## NCU03415 Aldehyde dehydrogenase, Neurospora crassa [Q1K5E9]

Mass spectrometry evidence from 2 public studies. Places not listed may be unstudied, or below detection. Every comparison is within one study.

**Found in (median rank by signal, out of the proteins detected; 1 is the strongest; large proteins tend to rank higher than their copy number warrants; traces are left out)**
* conidia | #79 of 3600 (1 study)
* mycelium | #140 of 3600 (1 study)
* cultured cells | #780 of 2800 (1 study)